## IMPDH2 – Inosine-5'-monophosphate dehydrogenase 2 in Cricetulus griseus

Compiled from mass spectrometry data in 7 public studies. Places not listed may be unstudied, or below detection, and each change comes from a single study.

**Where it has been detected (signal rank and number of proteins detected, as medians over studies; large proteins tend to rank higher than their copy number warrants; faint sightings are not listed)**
* V79 cells — rank 100 of 2200 (1 study)
* CHO-K1 cells — rank 240 of 2700 (4 studies, 120 to 330)
* CHO-K1GS cells — rank 450 of 4700 (1 study)

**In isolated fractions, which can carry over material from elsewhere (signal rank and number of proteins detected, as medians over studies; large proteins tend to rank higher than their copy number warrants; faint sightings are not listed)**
* CHO cells, culture medium — rank 110 of 1400 (1 study)
* CHO cells, subcellular fractions pooled — rank 230 of 4600 (1 study)